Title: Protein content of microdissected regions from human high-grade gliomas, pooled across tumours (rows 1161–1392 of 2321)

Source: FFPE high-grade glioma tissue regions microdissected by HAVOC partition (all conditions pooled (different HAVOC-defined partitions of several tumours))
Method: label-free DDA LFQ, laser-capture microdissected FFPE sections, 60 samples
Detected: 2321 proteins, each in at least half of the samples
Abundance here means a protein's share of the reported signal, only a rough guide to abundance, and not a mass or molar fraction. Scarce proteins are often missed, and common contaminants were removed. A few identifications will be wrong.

RPL17: 91 ppm; COX5B: 91 ppm, found in 59 of 60; PDLIM4: 91 ppm, found in 58 of 60; EIF5: 91 ppm; ACSL3: 90 ppm, found in 56 of 60; MAGOHB: 90 ppm, found in 58 of 60; CD74: 90 ppm, found in 50 of 60; LONP1: 90 ppm; UQCRH: 90 ppm; AHSA1: 90 ppm; CYB5B: 90 ppm; DIABLO: 90 ppm; RPL28: 90 ppm; COL18A1: 90 ppm, found in 58 of 60; MT3: 89 ppm; SUPT16H: 89 ppm, found in 59 of 60; MAP2K1: 89 ppm; KIF2A: 89 ppm; EIF4A3: 89 ppm; ACADS: 89 ppm, found in 54 of 60.
SLC1A2: 89 ppm, found in 50 of 60; GYG1: 89 ppm; ATP5MG: 89 ppm; ATAD3A/ATAD3C: 89 ppm, found in 59 of 60; SNX1: 88 ppm, found in 53 of 60; PRKACA: 88 ppm, found in 53 of 60; NFASC: 88 ppm, found in 57 of 60; UBA2: 88 ppm; LAMA4: 88 ppm, found in 56 of 60; RCC2: 88 ppm; PIN1: 88 ppm; STT3A: 88 ppm; COPE: 87 ppm, found in 53 of 60; PSMB5: 87 ppm, found in 58 of 60; CRYM: 87 ppm, found in 48 of 60; PGM2: 87 ppm, found in 58 of 60; C1QC: 87 ppm, found in 52 of 60; ARHGDIB: 86 ppm, found in 59 of 60; SNRPF: 86 ppm, found in 59 of 60; ABCD3: 86 ppm, found in 47 of 60.
UNC119B/UNC119: 85 ppm, found in 46 of 60; TOR1AIP1: 85 ppm, found in 59 of 60; CORO2B: 85 ppm, found in 55 of 60; TAX1BP3: 85 ppm, found in 41 of 60; PRPF8: 85 ppm; CSRP2: 85 ppm; ATP6V0A1: 85 ppm, found in 41 of 60; PSMD1: 85 ppm, found in 57 of 60; PSMD8: 85 ppm, found in 52 of 60; CDK5RAP3: 85 ppm, found in 54 of 60; PLCG1: 85 ppm, found in 57 of 60; RBM4: 84 ppm; PCYOX1: 84 ppm, found in 59 of 60; SACM1L: 84 ppm; COX6B1: 84 ppm, found in 57 of 60; IARS1: 84 ppm; MVP: 84 ppm, found in 58 of 60; DDX19A/DDX19B: 84 ppm; EWSR1: 84 ppm; IVD: 84 ppm, found in 59 of 60.
SERPINB1: 84 ppm, found in 59 of 60; NUCKS1: 84 ppm; TOMM70: 84 ppm, found in 58 of 60; COPB1: 84 ppm, found in 54 of 60; TMOD2: 83 ppm, found in 51 of 60; FBL: 83 ppm, found in 59 of 60; RRBP1: 83 ppm, found in 58 of 60; CERS1: 83 ppm, found in 40 of 60; AHCYL2: 83 ppm, found in 55 of 60; DNM2: 83 ppm; CAMSAP2: 83 ppm, found in 46 of 60; TLN2: 83 ppm, found in 58 of 60; NDUFS2: 83 ppm; PFDN6: 83 ppm, found in 52 of 60; DTYMK: 83 ppm, found in 56 of 60; AHNAK2: 83 ppm, found in 49 of 60; HIBCH: 83 ppm, found in 59 of 60; CAPRIN1: 83 ppm, found in 59 of 60; PACSIN1: 83 ppm, found in 51 of 60; SMC1A: 82 ppm.
NHERF1: 82 ppm, found in 58 of 60; GIT1: 82 ppm, found in 59 of 60; STX1A: 81 ppm, found in 48 of 60; EIF4B: 81 ppm; MYDGF: 81 ppm, found in 57 of 60; SEC23A: 81 ppm, found in 58 of 60; SBDS: 81 ppm; ALAD: 81 ppm, found in 59 of 60; ADD2: 81 ppm, found in 54 of 60; SSR1: 81 ppm; CHMP4B: 81 ppm, found in 59 of 60; SRC: 81 ppm; SIRPA/SIRPB1: 81 ppm; ERAP1: 81 ppm, found in 48 of 60; EFTUD2: 81 ppm; MX1: 80 ppm, found in 57 of 60; EIF6: 80 ppm, found in 54 of 60; POR: 80 ppm; PRPF19: 80 ppm, found in 56 of 60; ARHGEF6: 80 ppm, found in 33 of 60.
UBR4: 80 ppm, found in 59 of 60; TPPP3: 80 ppm, found in 56 of 60; CAMK2G: 80 ppm, found in 45 of 60; APOA2: 79 ppm, found in 40 of 60; COPS7A: 79 ppm, found in 56 of 60; SNX12: 79 ppm; RSL1D1: 79 ppm, found in 59 of 60; SV2A: 79 ppm, found in 43 of 60; LSM6: 79 ppm; PTGDS: 79 ppm, found in 49 of 60; MTDH: 79 ppm; PPP1CA: 79 ppm, found in 58 of 60; CNBP: 79 ppm, found in 47 of 60; A0A1W2PNV4 (Actin-related protein 2/3 complex subunit 1A): 79 ppm; AKAP12: 79 ppm, found in 54 of 60; TMT1B: 79 ppm, found in 48 of 60; MYO1B: 79 ppm, found in 47 of 60; NUP93: 78 ppm; AFG3L2: 78 ppm; TWF1: 78 ppm, found in 58 of 60.
CRNKL1: 78 ppm; AHSG: 78 ppm, found in 54 of 60; VTN: 78 ppm, found in 58 of 60; PGM3: 78 ppm, found in 59 of 60; NEFH: 78 ppm, found in 54 of 60; FUBP3: 78 ppm; STRAP: 78 ppm, found in 56 of 60; RAP2A: 78 ppm, found in 56 of 60; LBR: 78 ppm, found in 58 of 60; RPL10: 78 ppm; TRMT112: 77 ppm, found in 48 of 60; MAPK3: 77 ppm; VPS4A/FIGNL1: 77 ppm; AASS: 77 ppm, found in 57 of 60; LETM1: 77 ppm; SNU13: 77 ppm, found in 59 of 60; STUB1: 77 ppm, found in 55 of 60; CLASP2: 77 ppm; DNAJB2: 77 ppm, found in 57 of 60; CRYL1: 77 ppm, found in 54 of 60.
AP1G1: 77 ppm; PFAS: 76 ppm, found in 57 of 60; ANKFY1: 76 ppm, found in 59 of 60; EPB41L3: 76 ppm, found in 57 of 60; CHCHD2/CHCHD2P9: 76 ppm, found in 59 of 60; NDUFV1: 76 ppm; EIF1: 76 ppm, found in 59 of 60; MSH2: 76 ppm, found in 34 of 60; TNXB: 76 ppm, found in 45 of 60; TOP1: 76 ppm; CPSF7: 76 ppm, found in 55 of 60; MSI1: 76 ppm, found in 55 of 60; HAGH: 76 ppm, found in 58 of 60; LTA4H: 76 ppm, found in 59 of 60; GBP1: 76 ppm, found in 56 of 60; GNG7: 76 ppm, found in 57 of 60; ADK: 76 ppm, found in 59 of 60; CPVL: 75 ppm, found in 54 of 60; EIF3F: 75 ppm; ENDOD1: 75 ppm, found in 58 of 60.
SWAP70: 75 ppm, found in 54 of 60; MECP2: 75 ppm; PTPRA: 75 ppm, found in 51 of 60; RNF213: 75 ppm; UGGT1: 75 ppm; COL1A2: 75 ppm; LYPLAL1: 75 ppm, found in 52 of 60; NCDN: 75 ppm, found in 56 of 60; SF3A3: 74 ppm, found in 55 of 60; ETHE1: 74 ppm, found in 56 of 60; BCAT1: 74 ppm, found in 39 of 60; MRI1: 74 ppm; S100A8: 74 ppm, found in 52 of 60; SAMHD1: 74 ppm, found in 57 of 60; ADRM1: 74 ppm, found in 49 of 60; NID2: 73 ppm, found in 56 of 60; GBA1: 73 ppm, found in 50 of 60; PSMD13: 73 ppm; ESYT1: 73 ppm; CTNND1: 73 ppm, found in 57 of 60.
TOM1: 73 ppm; PITPNA: 73 ppm, found in 59 of 60; PSMD6: 73 ppm, found in 58 of 60; SRSF11: 73 ppm; TOMM22: 73 ppm, found in 50 of 60; SDCBP: 72 ppm, found in 56 of 60; VBP1: 72 ppm, found in 56 of 60; CD14: 72 ppm, found in 42 of 60; TRIM2: 72 ppm; DFFA: 72 ppm, found in 55 of 60; DPP6: 72 ppm, found in 42 of 60; LAMTOR1: 72 ppm, found in 54 of 60; F2: 72 ppm, found in 51 of 60; EIF3L: 72 ppm, found in 58 of 60; BCAP31: 72 ppm; PC: 71 ppm, found in 56 of 60; THYN1: 71 ppm; USP11: 71 ppm, found in 47 of 60; RPL32: 71 ppm, found in 58 of 60; RPE/RPEL1: 71 ppm, found in 57 of 60.
DPP3: 71 ppm, found in 55 of 60; NCBP1: 71 ppm, found in 52 of 60; THBS1: 71 ppm, found in 49 of 60; DR1: 71 ppm, found in 50 of 60; ATP6V1D: 71 ppm, found in 51 of 60; NT5C: 71 ppm, found in 43 of 60; PREP: 70 ppm, found in 57 of 60; ABI2: 70 ppm, found in 55 of 60; RCC1: 70 ppm; PABPC4: 70 ppm, found in 57 of 60; DAD1: 70 ppm, found in 52 of 60; CASP3: 70 ppm, found in 50 of 60; NDUFA10: 70 ppm, found in 56 of 60; HNMT: 70 ppm, found in 58 of 60; VSNL1: 70 ppm, found in 50 of 60; TAGLN3: 70 ppm, found in 58 of 60; BIN1: 69 ppm, found in 51 of 60; SRRM2: 69 ppm, found in 59 of 60; BUB3: 69 ppm, found in 58 of 60; SRP68: 69 ppm.
ARL8B: 69 ppm, found in 55 of 60; MTAP: 69 ppm, found in 36 of 60; CFAP99: 69 ppm, found in 53 of 60; ACO1: 69 ppm, found in 59 of 60; GNAI1: 69 ppm, found in 41 of 60; SYNGR1: 69 ppm, found in 41 of 60; SCAMP1: 69 ppm, found in 49 of 60; RMDN3: 69 ppm, found in 52 of 60; MGST1: 69 ppm, found in 44 of 60; SGSH: 69 ppm, found in 40 of 60; HDLBP: 69 ppm, found in 59 of 60; PRMT5: 69 ppm.